Title: Phosphatidylinositol and phosphoinositide molecular species in mouse brain

Brains were taken from perfused adult male C57BL/6J mice and frozen. Acidified lipid extracts had their phosphate groups methylated and were then separated by supercritical fluid chromatography with tandem mass spectrometry. This separates phosphatidylinositol (PI) and its phosphorylated forms, including the positional isomers of the bis-phosphates. Phosphoinositides are minor membrane lipids that organise signalling and membrane traffic, and each species is named by its headgroup and total acyl carbons:double bonds.

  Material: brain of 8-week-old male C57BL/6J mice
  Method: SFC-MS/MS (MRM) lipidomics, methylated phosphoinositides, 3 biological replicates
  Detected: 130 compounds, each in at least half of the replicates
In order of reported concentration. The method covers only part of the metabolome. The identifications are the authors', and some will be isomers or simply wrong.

PI 38:4; PI 38:5; PI 36:4; PIP 38:4; PIP2(4,5) 38:4; PI 38:3; PI 38:6; PI 40:6; PIP2(4,5) 36:1; PIP2(4,5) 36:4; PIP2(4,5) 38:3; PIP 36:1; PIP 36:4; PI 36:3; PIP2(4,5) 34:1; PIP2(4,5) 38:5; PIP 38:3; PI 40:7; PI 36:1; PIP 34:1; PIP2(3,5) 38:4; PIP 38:5; PI 36:5.
PIP2(4,5) 36:2; PI 32:2; PI 40:5; PIP2(4,5) 34:0; PIP 34:0; PIP2(3,4) 38:4; PIP2(3,5) 36:1; PIP 36:2; PIP2(4,5) 36:3; PIP2(4,5) 40:4; PIP 40:6; PIP2(4,5) 38:2; PIP2(4,5) 40:6; PIP 36:3; PI 40:3; PIP2(4,5) 40:5; PIP2 36:1; PI 38:2; PIP2(4,5) 36:0; PI 36:6; PIP2(3,5) 34:1; PIP 38:6; PIP 32:0.
PIP 36:0; PIP 38:2; PIP 40:4; PIP2(3,5) 36:4; PIP2(4,5) 38:6; PIP2 34:1; PIP2(4,5) 32:0; PIP 40:5; PIP2(3,4) 36:4; PIP2(3,4) 38:3; PIP2(3,5) 34:0; PIP2(4,5) 34:2; PIP2(3,4) 38:5; PIP2(3,5) 36:2; PIP2 34:0; PIP2(3,5) 38:5; PIP 34:2; PI 36:0; PIP2(3,5) 38:3; PIP2(4,5) 40:7; PIP2(4,5) 40:3; PIP2(4,5) 32:1; PIP2(3,5) 36:0.
PIP 40:7; PIP 36:5; PIP2 36:2; PIP 40:3; PIP 32:1; PIP2(3,5) 40:4; PIP2(4,5) 36:5; PIP2(3,5) 32:0; PIP2 36:0; PIP2(3,5) 36:3; PIP2(3,4) 40:4; PIP3 38:4; PIP2(3,5) 40:6; PIP2 32:0; PIP2(3,4) 40:6; PIP2(3,5) 38:2; PIP2(3,4) 36:3; PIP2(3,4) 38:2; PIP 36:6; PIP2(3,5) 38:6; PIP2(3,5) 40:5; PIP 32:2; PIP2 34:2.
PIP2(3,4) 38:6; PIP2(3,5) 32:1; PIP2(3,5) 40:3; PIP3 36:4; PIP2(3,5) 34:2; PIP3 38:5; PIP2 32:1; PIP2(3,4) 40:3; PIP2(3,4) 40:5; PIP3 38:3; PIP2(3,5) 40:7; PIP3 40:6; PIP2(3,4) 40:7; PIP2(4,5) 32:2; PIP2(3,4) 36:5; PIP2(3,5) 36:5; PIP3 34:1; PIP2(3,4) 36:6; PIP3 40:4; PIP3 38:6; PIP3 36:3; PIP2(4,5) 36:6; PIP3 36:0.
PIP3 36:2; PIP3 36:1; PIP3 34:0; PIP3 38:2; PIP3 40:5; PIP3 34:2; PIP3 32:0; PIP3 40:7; PIP2 32:2; PIP2(3,5) 32:2; PIP3 40:3; PIP3 32:2; PIP3 36:5; PIP3 32:1; PIP2(3,5) 36:6.

PI 38:4, most likely stearoyl-arachidonoyl, dominates. In this tissue the monophosphate and PI(4,5)P2 forms of 38:4 sit almost level with the second-tier PI species, and PIP3 species rank near the bottom. Monophosphates appear without an assigned ring position, and the authors note that minor regioisomers are only approximately quantified.